phaP (Phasin (PHA-granule associated protein)) in Cupriavidus metallidurans

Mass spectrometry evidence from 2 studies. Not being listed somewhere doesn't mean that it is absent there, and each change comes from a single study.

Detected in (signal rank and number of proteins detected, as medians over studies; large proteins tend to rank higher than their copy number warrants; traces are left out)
* cultured cells	no. 310 of 1900 (2 studies, 72 to 540)

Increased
* Cupriavidus metallidurans CH34 cells in mineral water; copper (5 days) vs untreated: 2.6x (n=3)
* Cupriavidus metallidurans CH34 cells in mineral water; copper ions (2 days) vs untreated: 20x (n=3)
* Cupriavidus metallidurans CH34 cells in mineral water; copper ions (3 days) vs untreated: 15x (n=3)
* Cupriavidus metallidurans CH34 cells in mineral water; copper ions (4 days) vs untreated: 22x (n=3)